# Gangliosides GM1, GM2 and GM3 in wild-type human HEK293 cells

Wild-type HEK293 human embryonic kidney cells were extracted and measured with a targeted negative-mode LC-MS/MS panel for the simple gangliosides GM3, GM2 and GM1. These are sialylated glycosphingolipids built on glucosylceramide. They are degraded in the lysosome, ultimately back to glucosylceramide, which glucocerebrosidase (GBA1) then cleaves.

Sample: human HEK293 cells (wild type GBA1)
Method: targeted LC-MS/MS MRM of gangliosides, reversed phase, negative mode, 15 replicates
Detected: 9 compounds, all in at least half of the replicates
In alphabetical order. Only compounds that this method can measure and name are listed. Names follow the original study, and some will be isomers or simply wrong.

GM1 d34:1; GM2 d34:1; GM2 d36:1; GM2 d38:1; GM2 d40:1; GM3 34:1;O2; GM3 d36:1; GM3 d38:1; GM3 d40:1.

Replicates are repeat cultures of one cell line, not separate donors.